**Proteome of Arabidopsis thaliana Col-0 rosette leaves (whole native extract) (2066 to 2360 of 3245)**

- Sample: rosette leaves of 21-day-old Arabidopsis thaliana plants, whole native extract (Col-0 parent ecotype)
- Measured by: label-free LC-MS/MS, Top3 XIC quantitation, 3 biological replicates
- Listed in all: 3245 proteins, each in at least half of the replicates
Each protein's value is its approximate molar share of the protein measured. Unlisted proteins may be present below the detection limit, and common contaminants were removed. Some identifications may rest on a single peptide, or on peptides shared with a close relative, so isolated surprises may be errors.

2066. LSF2 (Phosphoglucan phosphatase LSF2, chloroplastic) [Q9SRK5] [8.9 ppm]
2067. ERDJ2A (DnaJ protein ERDJ2A) [Q0WT48] [8.9 ppm]
2068. GAMMACA1 (Gamma carbonic anhydrase 1, mitochondrial) [Q9FWR5] [8.9 ppm]
2069. STP1 (Sugar transport protein 1) [P23586] [8.9 ppm]
2070. PDR2 (Probable manganese-transporting ATPase PDR2) [Q9LT02] [8.9 ppm]
2071. RFS5 (Probable galactinol--sucrose galactosyltransferase 5) [Q9FND9] [8.9 ppm]
2072. RPN9A (26S proteasome non-ATPase regulatory subunit 13 homolog A) [Q8RWF0] [8.9 ppm]
2073. CSN7 (COP9 signalosome complex subunit 7) [Q94JU3] [8.9 ppm]
2074. CML14 (Probable calcium-binding protein CML14) [Q8VZ50] [8.9 ppm]
2075. TUBA1 (Tubulin alpha-1 chain) [P11139] [8.9 ppm]
2076. BG2 (Glucan endo-1,3-beta-glucosidase, acidic isoform) [P33157] [8.8 ppm]
2077. RH14 (DEAD-box ATP-dependent RNA helicase 14) [Q8H136] [8.8 ppm]
2078. At2g47970 (NPL4-like protein 2) [O82264] [8.8 ppm]
2079. ASA2 (Anthranilate synthase alpha subunit 2, chloroplastic) [P32069] [8.8 ppm]
2080. SUC2 (Sucrose transport protein SUC2) [Q39231] [8.7 ppm]
2081. RTNLB3 (Reticulon-like protein B3) [Q9SH59] [8.7 ppm]
2082. PIN3 (Auxin efflux carrier component 3) [Q9S7Z8] [8.7 ppm]
2083. PSAO (Photosystem I subunit O) [Q949Q5] [8.7 ppm]
2084. TMN7 (Transmembrane 9 superfamily member 7) [Q9LIC2] [8.6 ppm]
2085. SDP6 (Glycerol-3-phosphate dehydrogenase SDP6, mitochondrial) [Q9SS48] [8.6 ppm]
2086. CYP21-4 (Peptidyl-prolyl cis-trans isomerase CYP21-4) [Q9C835] [8.6 ppm]
2087. PRA1B4 (PRA1 family protein B4) [O80915] [8.6 ppm]
2088. HSP70-16 (Heat shock 70 kDa protein 16) [Q9SAB1] [8.6 ppm]
2089. RPL19B (Large ribosomal subunit protein eL19z) [Q9LUQ6] [8.5 ppm]
2090. MORF6 (Multiple organellar RNA editing factor 6, mitochondrial) [O82169] [8.5 ppm]
2091. At4g13720 (Inosine triphosphate pyrophosphatase) [Q8L968] [8.5 ppm]
2092. SBT1.6 (Subtilisin-like protease SBT1.6) [O49607] [8.5 ppm]
2093. PDC2 (Pyruvate decarboxylase 2) [Q9FFT4] [8.5 ppm]
2094. At1g31850 (Probable methyltransferase PMT20) [Q9C6S7] [8.5 ppm]
2095. UCH2 (Ubiquitin carboxyl-terminal hydrolase 2) [O04482] [8.4 ppm]
2096. PDCB2 (PLASMODESMATA CALLOSE-BINDING PROTEIN 2) [Q9SD84] [8.4 ppm]
2097. HXK2 (Hexokinase-2) [P93834] [8.4 ppm]
2098. RAD23B (Ubiquitin receptor RAD23b) [Q84L33] [8.4 ppm]
2099. LARP1A (La-related protein 1A) [Q940X9] [8.4 ppm]
2100. CYP18-2 (Peptidyl-prolyl cis-trans isomerase CYP18-2) [Q9SIH1] [8.4 ppm]
2101. BGAL6 (Beta-galactosidase 6) [Q9FFN4] [8.4 ppm]
2102. ERF1-1 (Eukaryotic peptide chain release factor subunit 1-1) [Q39097] [8.4 ppm]
2103. XI-K (Myosin-17) [F4K5J1] [8.3 ppm]
2104. ASD1 (Alpha-L-arabinofuranosidase 1) [Q9SG80] [8.3 ppm]
2105. RZ1A (Glycine-rich RNA-binding protein RZ1A) [Q9LIN3] [8.3 ppm]
2106. HIR1 (Hypersensitive-induced response protein 1) [Q9FM19] [8.3 ppm]
2107. HMA1 (Probable cadmium/zinc-transporting ATPase HMA1, chloroplastic) [Q9M3H5] [8.3 ppm]
2108. SMD1B (Small nuclear ribonucleoprotein SmD1b) [Q9SY09] [8.3 ppm]
2109. NUP155 (Nuclear pore complex protein NUP155) [F4HXV6] [8.3 ppm]
2110. At4g05090 (Putative 3'(2'),5'-bisphosphate nucleotidase, mitochondrial) [Q9M0Y6] [8.2 ppm]
2111. SBT2.6 (Subtilisin-like protease SBT2.6) [Q9SZV5] [8.2 ppm]
2112. FYPP1 (Phytochrome-associated serine/threonine-protein phosphatase 1) [Q9SX52] [8.2 ppm]
2113. NPF2.10 (Protein NRT1/ PTR FAMILY 2.10) [Q944G5] [8.2 ppm]
2114. PSAT2 (Phosphoserine aminotransferase 2, chloroplastic) [Q9SHP0] [8.2 ppm]
2115. CESA1 (Cellulose synthase A catalytic subunit 1 [UDP-forming]) [O48946] [8.1 ppm]
2116. VTI11 (Vesicle transport v-SNARE 11) [Q9SEL6] [8.1 ppm]
2117. UGT71C4 (Flavonol 3-O-glucosyltransferase UGT71C4) [Q9LML6] [8.1 ppm]
2118. LHCB1.3 (Chlorophyll a-b binding protein 1, chloroplastic) [P04778] [8.1 ppm]
2119. BGLU42 (Beta-glucosidase 42) [Q9FIW4] [8.1 ppm]
2120. FTSH12 (ATP-dependent zinc metalloprotease FTSH 12, chloroplastic) [Q9SAJ3] [8.1 ppm]
2121. PBC1 (Proteasome subunit beta type-3-A) [Q9XI05] [8.1 ppm]
2122. RABB1B (Ras-related protein RABB1b) [Q38922] [8.1 ppm]
2123. PER22 (Peroxidase 22) [P24102] [8 ppm]
2124. BSL1 (Serine/threonine-protein phosphatase BSL1) [Q8L7U5] [8 ppm]
2125. FAP3 (Fatty-acid-binding protein 3, chloroplastic) [Q9C8L2] [8 ppm]
2126. CML10 (Calmodulin-like protein 10) [P30187] [8 ppm]
2127. At2g45640 (Histone deacetylase complex subunit SAP18) [O64644] [8 ppm]
2128. PRP19A (Pre-mRNA-processing factor 19 homolog 1) [Q94BR4] [8 ppm]
2129. PAE11 (Pectin acetylesterase 11) [Q9FH82] [8 ppm]
2130. BIG3 (Brefeldin A-inhibited guanine nucleotide-exchange protein 3) [Q9LPC5] [7.9 ppm]
2131. CRL (Chromophore lyase CRL, chloroplastic) [Q9FI46] [7.9 ppm]
2132. AHP2 (Histidine-containing phosphotransfer protein 2) [Q9ZNV8] [7.9 ppm]
2133. SEC5A (Exocyst complex component SEC5A) [Q8S3U9] [7.8 ppm]
2134. B''BETA (Serine/threonine protein phosphatase 2A regulatory subunit B''beta) [Q5QIT3] [7.8 ppm]
2135. KTI5 (Kunitz trypsin inhibitor 5) [Q9LMU2] [7.8 ppm]
2136. TPL (Protein TOPLESS) [Q94AI7] [7.8 ppm]
2137. SDRA (Short-chain dehydrogenase/reductase SDRA) [Q9S9W2] [7.8 ppm]
2138. AIG2A (Protein AIG2 A) [P54121] [7.8 ppm]
2139. HTR4 (Histone H3.3) [P59169] [7.8 ppm]
2140. GFA2 (Chaperone protein dnaJ GFA2, mitochondrial) [Q8GWW8] [7.8 ppm]
2141. ERD15 (Protein EARLY RESPONSIVE TO DEHYDRATION 15) [Q39096] [7.8 ppm]
2142. CLH1 (Chlorophyllase-1) [O22527] [7.7 ppm]
2143. AHASS2 (Acetolactate synthase small subunit 2, chloroplastic) [Q9FFF4] [7.7 ppm]
2144. At5g53140 (Probable protein phosphatase 2C 76) [Q94AT1] [7.7 ppm]
2145. AGO1 (Protein argonaute 1) [O04379] [7.7 ppm]
2146. FTSH3 (ATP-dependent zinc metalloprotease FTSH 3, mitochondrial) [Q84WU8] [7.7 ppm]
2147. NAI2 (TSA1-like protein) [Q9LSB4] [7.6 ppm]
2148. ARGAH1 (Arginase 1, mitochondrial) [P46637] [7.6 ppm]
2149. At3g46100 (Histidine--tRNA ligase, chloroplastic/mitochondrial) [O82413] [7.6 ppm]
2150. TOL3 (TOM1-like protein 3) [Q9LPL6] [7.6 ppm]
2151. TATC (Sec-independent protein translocase protein TATC, chloroplastic) [Q9SJV5] [7.6 ppm]
2152. SCAMP4 (Secretory carrier-associated membrane protein 4) [Q9C6X2] [7.5 ppm]
2153. MTV1 (Protein MODIFIED TRANSPORT TO THE VACUOLE 1) [Q9C5H4] [7.5 ppm]
2154. CUT1 (3-ketoacyl-CoA synthase 6) [Q9XF43] [7.5 ppm]
2155. TTL (Uric acid degradation bifunctional protein TTL) [Q9LVM5] [7.5 ppm]
2156. CSP4 (Cold shock domain-containing protein 4) [Q38896] [7.5 ppm]
2157. RBG6 (Small ribosomal subunit protein mS86) [Q9FZ84] [7.5 ppm]
2158. XTH6 (Probable xyloglucan endotransglucosylase/hydrolase protein 6) [Q8LF99] [7.5 ppm]
2159. HSP70-2 (Heat shock 70 kDa protein 2) [P22954] [7.5 ppm]
2160. SCPL29 (Serine carboxypeptidase-like 29) [Q949Q7] [7.5 ppm]
2161. HIT4 (Protein HEAT INTOLERANT 4) [A2RVJ8] [7.5 ppm]
2162. CPA (N-carbamoylputrescine amidase) [Q8VYF5] [7.5 ppm]
2163. At4g33640 (Costars family protein At4g33640) [Q8LBN7] [7.4 ppm]
2164. GAT1 (Thioredoxin M3, chloroplastic) [Q9SEU7] [7.4 ppm]
2165. At5g23250 (Succinate--CoA ligase [ADP-forming] subunit alpha-2, mitochondrial) [Q8LAD2] [7.4 ppm]
2166. SEC3A (Exocyst complex component SEC3A) [Q9SX85] [7.4 ppm]
2167. RSZ22 (Serine/arginine-rich splicing factor RSZ22) [O81126] [7.4 ppm]
2168. AXR4 (Protein AUXIN RESPONSE 4) [Q9FZ33] [7.4 ppm]
2169. CINV1 (Alkaline/neutral invertase CINV1) [Q9LQF2] [7.4 ppm]
2170. At3g08610 (NADH dehydrogenase [ubiquinone] 1 alpha subcomplex subunit 1) [Q9C9Z5] [7.4 ppm]
2171. At2g20280 (Zinc finger CCCH domain-containing protein 21) [Q9SK74] [7.4 ppm]
2172. PU1 (Pullulanase 1, chloroplastic) [Q8GTR4] [7.4 ppm]
2173. FIB1 (rRNA 2'-O-methyltransferase fibrillarin 1) [Q9FEF8] [7.3 ppm]
2174. ARID5 (AT-rich interactive domain-containing protein 5) [Q0WNR6] [7.3 ppm]
2175. ARA1 (L-arabinokinase) [O23461] [7.3 ppm]
2176. KIN11 (SNF1-related protein kinase catalytic subunit alpha KIN11) [P92958] [7.3 ppm]
2177. At1g28350 (Tyrosine--tRNA ligase 2, cytoplasmic) [F4HWL4] [7.3 ppm]
2178. RPP2D (Large ribosomal subunit protein P2w) [Q9LXM8] [7.2 ppm]
2179. MKK5 (Mitogen-activated protein kinase kinase 5) [Q8RXG3] [7.2 ppm]
2180. P4H7 (Probable prolyl 4-hydroxylase 7) [Q8L970] [7.2 ppm]
2181. UCH3 (Ubiquitin carboxyl-terminal hydrolase 3) [Q8GWE1] [7.2 ppm]
2182. SRK2A (Serine/threonine-protein kinase SRK2A) [P43291] [7.2 ppm]
2183. LIP1 (Lipoyl synthase, mitochondrial) [Q9ZWT1] [7.2 ppm]
2184. NUDT19 (Nudix hydrolase 19, chloroplastic) [Q94A82] [7.2 ppm]
2185. SEC10b (Exocyst complex component SEC10b) [X5JB51] [7.2 ppm]
2186. FTSHI2 (Probable inactive ATP-dependent zinc metalloprotease FTSHI 2, chloroplastic) [A8MPR5] [7.1 ppm]
2187. TIM22-2 (Chloroplastic import inner membrane translocase subunit TIM22-2) [Q94EH2] [7.1 ppm]
2188. RPL18AC (Large ribosomal subunit protein eL20x) [Q9LUD4] [7.1 ppm]
2189. RH6 (DEAD-box ATP-dependent RNA helicase 6) [Q94BV4] [7.1 ppm]
2190. RCE1 (NEDD8-conjugating enzyme Ubc12) [Q9SDY5] [7.1 ppm]
2191. LKHA4 (Leucine aminopeptidase) [Q9FY49] [7.1 ppm]
2192. FREE1 (Protein FREE1) [Q9ASS2] [7.1 ppm]
2193. PYD3 (Beta-ureidopropionase) [Q8H183] [7 ppm]
2194. ENO3 (Cytosolic enolase 3) [Q9ZW34] [7 ppm]
2195. NUP93B (Nuclear pore complex protein NUP93B) [F4J284] [7 ppm]
2196. TPLATE (Protein TPLATE) [F4J8D3] [7 ppm]
2197. HEXO3 (Beta-hexosaminidase 3) [Q8L7S6] [7 ppm]
2198. MDH2 (Malate dehydrogenase 2, cytoplasmic) [P57106] [7 ppm]
2199. CGL160 (Protein CONSERVED ONLY IN THE GREEN LINEAGE 160, chloroplastic) [O82279] [7 ppm]
2200. VHA-d1 (V-type proton ATPase subunit d1) [Q9LJI5] [7 ppm]
2201. PUX8 (Plant UBX domain-containing protein 8) [F4JPR7] [6.9 ppm]
2202. KDSA2 (2-dehydro-3-deoxyphosphooctonate aldolase 2) [Q6NQL4] [6.9 ppm]
2203. XTH32 (Probable xyloglucan endotransglucosylase/hydrolase protein 32) [Q9SJL9] [6.9 ppm]
2204. At1g03900 (Uncharacterized protein At1g03900) [Q681Q7] [6.9 ppm]
2205. UGE4 (UDP-glucose 4-epimerase 4) [Q9C7W7] [6.8 ppm]
2206. UGT79B2 (UDP-glycosyltransferase 79B2) [Q9T080] [6.8 ppm]
2207. AP2M (AP-2 complex subunit mu) [O23140] [6.8 ppm]
2208. FTSZ2-2 (Cell division protein FtsZ homolog 2-2, chloroplastic) [Q9LXJ0] [6.8 ppm]
2209. LUT2 (Lycopene epsilon cyclase, chloroplastic) [Q38932] [6.8 ppm]
2210. IPK2a (Inositol polyphosphate multikinase alpha) [Q9LY23] [6.8 ppm]
2211. SBT1.3 (Subtilisin-like protease SBT1.3) [Q9FLI4] [6.8 ppm]
2212. RPL19C (Large ribosomal subunit protein eL19y) [P49693] [6.8 ppm]
2213. PDF2.3 (Defensin-like protein 1) [Q9ZUL7] [6.7 ppm]
2214. PROC1 (Pyrroline-5-carboxylate reductase) [P54904] [6.7 ppm]
2215. EXPA6 (Expansin-A6) [Q38865] [6.7 ppm]
2216. At4g31480 (Coatomer subunit beta-1) [Q9SV21] [6.7 ppm]
2217. TOM5 (Mitochondrial import receptor subunit TOM5 homolog) [Q9SD80] [6.7 ppm]
2218. CRRSP38 (Cysteine-rich repeat secretory protein 38) [Q9LRJ9] [6.7 ppm]
2219. SPT6 (Transcription elongation factor SPT6 homolog) [A8MS85] [6.7 ppm]
2220. IDH6 (Isocitrate dehydrogenase [NAD] catalytic subunit 6, mitochondrial) [Q8LG77] [6.7 ppm]
2221. SCPL26 (Serine carboxypeptidase-like 26) [Q9ZQQ0] [6.6 ppm]
2222. At5g08100 (Isoaspartyl peptidase/L-asparaginase 1) [P50287] [6.6 ppm]
2223. P4H10 (Probable prolyl 4-hydroxylase 10) [F4JZ24] [6.6 ppm]
2224. PAB1 (Proteasome subunit alpha type-2-A) [O23708] [6.6 ppm]
2225. PUX10 (Plant UBX domain-containing protein 10) [Q9M0N1] [6.6 ppm]
2226. CURT1D (Protein CURVATURE THYLAKOID 1D, chloroplastic) [Q8LDD3] [6.6 ppm]
2227. TOL5 (TOM1-like protein 5) [Q9FFQ0] [6.6 ppm]
2228. RPL12C (Large ribosomal subunit protein uL11x) [Q9FF52] [6.6 ppm]
2229. PAL2 (Phenylalanine ammonia-lyase 2) [P45724] [6.6 ppm]
2230. PAO (Pheophorbide a oxygenase, chloroplastic) [Q9FYC2] [6.6 ppm]
2231. RPN3B (26S proteasome non-ATPase regulatory subunit 3 homolog B) [Q9LQR8] [6.5 ppm]
2232. UXS1 (UDP-glucuronic acid decarboxylase 1) [Q8VZC0] [6.5 ppm]
2233. GAUT9 (Probable galacturonosyltransferase 9) [Q9FWA4] [6.5 ppm]
2234. LOX1 (Linoleate 9S-lipoxygenase 1) [Q06327] [6.5 ppm]
2235. RH12 (DEAD-box ATP-dependent RNA helicase 12) [Q9M2E0] [6.5 ppm]
2236. SBT3.13 (Subtilisin-like protease SBT3.13) [Q8GUK4] [6.5 ppm]
2237. At5g27670 (Probable histone H2A.5) [Q94F49] [6.5 ppm]
2238. At1g05350 (Ubiquitin-like modifier-activating enzyme 5) [O23034] [6.5 ppm]
2239. RPL31C (Large ribosomal subunit protein eL31x) [P51420] [6.5 ppm]
2240. psbL (Photosystem II reaction center protein L) [P60129] [6.4 ppm]
2241. DSK2B (Ubiquitin domain-containing protein DSK2b) [Q9SII8] [6.4 ppm]
2242. At5g03900 (Uncharacterized protein At5g03900, chloroplastic) [Q8GW20] [6.4 ppm]
2243. CPLS1 (ATP-dependent Clp protease adapter protein CLPS1, chloroplastic) [Q9SX29] [6.4 ppm]
2244. CBSCBSPB3 (CBS domain-containing protein CBSCBSPB3) [Q9LF97] [6.4 ppm]
2245. ILL1 (IAA-amino acid hydrolase ILR1-like 1) [P54969] [6.4 ppm]
2246. ycf2-A (Protein Ycf2) [P56786] [6.4 ppm]
2247. At4g01037 (Protein WHAT'S THIS FACTOR 1 homolog, chloroplastic) [A0MFS5] [6.4 ppm]
2248. BGLU26 (Beta-glucosidase 26, peroxisomal) [O64883] [6.4 ppm]
2249. RH35 (DEAD-box ATP-dependent RNA helicase 35) [Q9LU46] [6.3 ppm]
2250. At3g02770 (Putative 4-hydroxy-4-methyl-2-oxoglutarate aldolase 1) [Q9M8R9] [6.3 ppm]
2251. ZFN1 (Zinc finger CCCH domain-containing protein 33) [Q8GXX7] [6.3 ppm]
2252. RFNR1 (Ferredoxin--NADP reductase, root isozyme 1, chloroplastic) [Q9M0V6] [6.3 ppm]
2253. LTPG13 (Non-specific lipid transfer protein GPI-anchored 13) [O64864] [6.3 ppm]
2254. MLP28 (MLP-like protein 28) [Q9SSK9] [6.2 ppm]
2255. WAV2 (Alpha/beta hydrolase domain-containing protein WAV2) [Q8RXP6] [6.2 ppm]
2256. ARP2 (Large ribosomal subunit protein uL3y) [P22738] [6.2 ppm]
2257. FLOT2 (Flotillin-like protein 2) [Q4V3D6] [6.2 ppm]
2258. PER33 (Peroxidase 33) [P24101] [6.2 ppm]
2259. PPOX2 (Protoporphyrinogen oxidase 2, chloroplastic/mitochondrial) [Q8S9J1] [6.2 ppm]
2260. LTPG11 (Non-specific lipid transfer protein GPI-anchored 11) [Q9ZQI8] [6.2 ppm]
2261. At1g78180 (Probable mitochondrial adenine nucleotide transporter BTL2) [Q9C9R4] [6.2 ppm]
2262. MPPalpha2 (Probable mitochondrial-processing peptidase subunit alpha-2, chloroplastic/mitochondrial) [O04308] [6.2 ppm]
2263. COX2 (Cytochrome c oxidase subunit 2) [P93285] [6.2 ppm]
2264. CUTA (Protein CutA, chloroplastic) [P93009] [6.2 ppm]
2265. NDA1 (Internal alternative NAD(P)H-ubiquinone oxidoreductase A1, mitochondrial) [Q8GWA1] [6.2 ppm]
2266. At4g00165 (Putative lipid-binding protein At4g00165) [Q8RW93] [6.1 ppm]
2267. HRD3A (ERAD-associated E3 ubiquitin-protein ligase component HRD3A) [Q9LM25] [6.1 ppm]
2268. SNX1 (Sorting nexin 1) [Q9FG38] [6.1 ppm]
2269. UBC7 (Ubiquitin-conjugating enzyme E2 7) [Q42540] [6.1 ppm]
2270. CLPF (Clp protease adapter protein ClpF, chloroplastic) [Q67Y99] [6.1 ppm]
2271. DRG1 (Developmentally-regulated G-protein 1) [Q9LQK0] [6.1 ppm]
2272. RPS14C (Small ribosomal subunit protein uS11x) [P42036] [6.1 ppm]
2273. ARAD1 (Probable arabinosyltransferase ARAD1) [Q6DBG8] [6.1 ppm]
2274. UGD4 (UDP-glucose 6-dehydrogenase 4) [Q9FM01] [6.1 ppm]
2275. OHP1 (Light-harvesting complex-like protein OHP1, chloroplastic) [O81208] [6.1 ppm]
2276. TYRAAT2 (Arogenate dehydrogenase 2, chloroplastic) [Q9LMR3] [6 ppm]
2277. GPX8 (Probable glutathione peroxidase 8) [Q8LBU2] [6 ppm]
2278. CYP71B23 (Cytochrome P450 71B23) [Q9LTM0] [6 ppm]
2279. MSR1 (Protein MANNAN SYNTHESIS-RELATED 1) [Q9LU40] [6 ppm]
2280. At3g04930 (Probable transcription factor At3g04930) [Q9CAV7] [6 ppm]
2281. NHL3 (NDR1/HIN1-like protein 3) [Q9FNH6] [6 ppm]
2282. EIF2A (Eukaryotic translation initiation factor 2 subunit alpha) [Q9FE78] [6 ppm]
2283. TH1 (Thiamine biosynthetic bifunctional enzyme TH1, chloroplastic) [Q5M731] [5.9 ppm]
2284. CYTC-2 (Cytochrome c-2) [Q9T0G2] [5.9 ppm]
2285. Z-ISO (15-cis-zeta-carotene isomerase, chloroplastic) [Q9SAC0] [5.9 ppm]
2286. NIFU2 (NifU-like protein 2, chloroplastic) [Q93W20] [5.9 ppm]
2287. RABD1 (Ras-related protein RABD1) [Q9ZRE2] [5.9 ppm]
2288. At2g29290 (Tropinone reductase homolog At2g29290) [Q9ZW13] [5.9 ppm]
2289. MAGO (Protein mago nashi homolog) [O23676] [5.9 ppm]
2290. At5g42100 (Glucan endo-1,3-beta-glucosidase 10) [Q9FHX5] [5.9 ppm]
2291. LSH10 (Protein LIGHT-DEPENDENT SHORT HYPOCOTYLS 10) [Q9S7R3] [5.9 ppm]
2292. FMOGS-OX3 (Flavin-containing monooxygenase FMO GS-OX3) [Q9SXE1] [5.9 ppm]
2293. CBSX1 (CBS domain-containing protein CBSX1, chloroplastic) [O23193] [5.8 ppm]
2294. PTEN2A (Phosphatidylinositol 3,4,5-trisphosphate 3-phosphatase and protein-tyrosine-phosphatase PTEN2A) [Q9LT75] [5.8 ppm]
2295. RTNLB5 (Reticulon-like protein B5) [O82352] [5.8 ppm]
2296. CSY2 (Citrate synthase 2, peroxisomal) [Q9LXS6] [5.8 ppm]
2297. At1g08880 (Probable histone H2AXa) [O04848] [5.8 ppm]
2298. BETAB-AD (Beta-adaptin-like protein B) [Q9SUS3] [5.7 ppm]
2299. CYP74B2 (Probable inactive linolenate hydroperoxide lyase) [B3LF83] [5.7 ppm]
2300. CYP21-3 (Peptidyl-prolyl cis-trans isomerase CYP21-3, mitochondrial) [Q94A16] [5.7 ppm]
2301. At1g33170 (Probable methyltransferase PMT18) [Q9C884] [5.7 ppm]
2302. At4g35850 (Pentatricopeptide repeat-containing protein At4g35850, mitochondrial) [Q8VYR5] [5.7 ppm]
2303. At5g03345 (Membrane magnesium transporter) [Q2HIM5] [5.7 ppm]
2304. CYP22 (Peptidyl-prolyl cis-trans isomerase CYP22) [Q9ZVJ4] [5.6 ppm]
2305. ABCC14 (ABC transporter C family member 14) [Q9LZJ5] [5.6 ppm]
2306. WCRKC2 (Thioredoxin-like 3-2, chloroplastic) [Q8VZT6] [5.6 ppm]
2307. COG0212 (5-formyltetrahydrofolate cyclo-ligase-like protein COG0212) [Q9SRE0] [5.6 ppm]
2308. At4g34480 (Glucan endo-1,3-beta-glucosidase 7) [Q9M069] [5.6 ppm]
2309. FUC95A (Alpha-L-fucosidase 2) [Q8L7W8] [5.6 ppm]
2310. MFDX2 (Adrenodoxin-like protein 2, mitochondrial) [Q8S904] [5.6 ppm]
2311. ALIS3 (ALA-interacting subunit 3) [Q9SLK2] [5.6 ppm]
2312. EMB506 (Ankyrin repeat domain-containing protein EMB506, chloroplastic) [Q9SQK3] [5.5 ppm]
2313. UGT85A2 (UDP-glycosyltransferase 85A2) [Q9ZWJ3] [5.5 ppm]
2314. At2g37240 (Thioredoxin-like protein AAED1, chloroplastic) [Q9ZUU2] [5.5 ppm]
2315. NFYB2 (Nuclear transcription factor Y subunit B-2) [Q9FGJ3] [5.5 ppm]
2316. SBT4.1 (Subtilisin-like protease SBT4.1) [F4IG09] [5.5 ppm]
2317. PAE2 (Proteasome subunit alpha type-5-B) [Q42134] [5.5 ppm]
2318. TMK4 (Receptor-like kinase TMK4) [Q9LK43] [5.5 ppm]
2319. LHCA5 (Photosystem I chlorophyll a/b-binding protein 5, chloroplastic) [Q9C639] [5.5 ppm]
2320. OFUT15 (O-fucosyltransferase 15) [F4HYR4] [5.5 ppm]
2321. RFS6 (Probable galactinol--sucrose galactosyltransferase 6) [Q8RX87] [5.5 ppm]
2322. B3GALT3 (Probable beta-1,3-galactosyltransferase 3) [Q9ZV71] [5.5 ppm]
2323. SNAP33 (SNAP25 homologous protein SNAP33) [Q9S7P9] [5.5 ppm]
2324. ABCB29 (ABC transporter B family member 29, chloroplastic) [Q9LZB8] [5.5 ppm]
2325. ALY1 (THO complex subunit 4A) [Q8L773] [5.5 ppm]
2326. AXR1 (NEDD8-activating enzyme E1 regulatory subunit AXR1) [P42744] [5.5 ppm]
2327. GPX5 (Probable glutathione peroxidase 5) [Q9LYB4] [5.5 ppm]
2328. At1g07700 (Thioredoxin-like 4, chloroplastic) [Q9C5C5] [5.5 ppm]
2329. PMRT15 (Protein arginine N-methyltransferase 1.5) [Q8GWT4] [5.4 ppm]
2330. At5g66720 (Probable protein phosphatase 2C 80) [Q9LVQ8] [5.4 ppm]
2331. CAM2 (Calmodulin-2) [P0DH97] [5.4 ppm]
2332. At1g36730 (Probable eukaryotic translation initiation factor 5-1) [Q9C8F1] [5.4 ppm]
2333. At3g12130 (Zinc finger CCCH domain-containing protein 36) [Q9C7C3] [5.4 ppm]
2334. TIM23-2 (Mitochondrial import inner membrane translocase subunit TIM23-2) [Q38820] [5.4 ppm]
2335. At4g30220 (Probable small nuclear ribonucleoprotein F) [Q9SUM2] [5.3 ppm]
2336. RH7 (DEAD-box ATP-dependent RNA helicase 7) [Q39189] [5.3 ppm]
2337. CSN1 (COP9 signalosome complex subunit 1) [P45432] [5.3 ppm]
2338. UBP13 (Ubiquitin C-terminal hydrolase 13) [Q84WU2] [5.3 ppm]
2339. DCI1 (Delta(3,5)-Delta(2,4)-dienoyl-CoA isomerase, peroxisomal) [Q9FHR8] [5.3 ppm]
2340. AGAL2 (Alpha-galactosidase 2) [Q8RX86] [5.3 ppm]
2341. CHY1 (3-hydroxyisobutyryl-CoA hydrolase 1) [Q9LKJ1] [5.3 ppm]
2342. RPN1B (26S proteasome non-ATPase regulatory subunit 2 homolog B) [Q6XJG8] [5.3 ppm]
2343. At3g18410 (NADH dehydrogenase [ubiquinone] 1 beta subcomplex subunit 10-B) [Q94C12] [5.3 ppm]
2344. GSTZ1 (Glutathione S-transferase Z1) [Q9ZVQ3] [5.3 ppm]
2345. HPAT1 (Hydroxyproline O-arabinosyltransferase 1) [Q8W4E6] [5.2 ppm]
2346. APY2 (Apyrase 2) [Q9SPM5] [5.2 ppm]
2347. P4H2 (Prolyl 4-hydroxylase 2) [F4JAU3] [5.2 ppm]
2348. UGT71B1 (UDP-glycosyltransferase 71B1) [Q9LSY9] [5.2 ppm]
2349. QS (Quinolinate synthase, chloroplastic) [Q9FGS4] [5.2 ppm]
2350. MOB1B (MOB kinase activator-like 1B) [Q8GYX0] [5.2 ppm]
2351. SH3P1 (SH3 domain-containing protein 1) [Q9C865] [5.2 ppm]
2352. ASK3 (Shaggy-related protein kinase gamma) [P43289] [5.2 ppm]
2353. MAP2B (Methionine aminopeptidase 2B) [Q56Y85] [5.2 ppm]
2354. RAP74 (Transcription initiation factor IIF subunit alpha) [Q9SU25] [5.2 ppm]
2355. DCR (BAHD acyltransferase DCR) [Q9FF86] [5.2 ppm]
2356. TIM13 (Mitochondrial import inner membrane translocase subunit TIM13) [Q9XH48] [5.2 ppm]
2357. BCHC2 (BEACH domain-containing protein C2) [F4IG73] [5.2 ppm]
2358. CBSDUF2 (DUF21 domain-containing protein At4g14230) [Q4V3C7] [5.1 ppm]
2359. ACT11 (Actin-11) [P53496] [5.1 ppm]
2360. RBCX2 (Chaperonin-like RbcX protein 2, chloroplastic) [Q8L9X2] [5.1 ppm]